**syp-2 – Biogenesis of lysosome-related organelles complex 1 subunit 1 in Caenorhabditis elegans**

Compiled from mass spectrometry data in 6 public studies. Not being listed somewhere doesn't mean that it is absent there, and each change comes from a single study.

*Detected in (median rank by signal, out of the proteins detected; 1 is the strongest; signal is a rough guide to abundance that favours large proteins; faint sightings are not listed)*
- gonad — #1000 of 2500 (1 study)
- whole animal — #2800 of 6000 (1 study)
- whole body — #3300 of 5100 (2 studies, 3200 to 3500)
- young adult — #3700 of 5400 (1 study)

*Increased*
- day 15 vs day 1 of adulthood, wild type — whole adult C. elegans worms — 2.4× (n=4)

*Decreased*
- ufd-3 mutant vs wild type — whole Caenorhabditis elegans worms — 2.1× (n=3)
- adult day 12 vs adult day 2, both control RNAi — whole adult Caenorhabditis elegans worms fed E. coli HT115 — 2.1× (n=5)